PP_3133 (Putative Oxidoreductase), Pseudomonas putida

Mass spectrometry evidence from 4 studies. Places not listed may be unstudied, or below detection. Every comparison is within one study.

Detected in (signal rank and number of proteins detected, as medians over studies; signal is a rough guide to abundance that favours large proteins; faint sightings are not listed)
cultured cells | rank 1500 of 2600 (3 studies, 1400 to 1800)

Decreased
Pseudomonas putida KT2440 engineered strain 2595 | 48 h vs 8 h in tubes | quantified only in tube 8 h (n=3)
Pseudomonas putida KT2440 cells in early exponential growth | 30 mM NaF vs no NaF in PP_3125 deletion | 2.1× (n=3)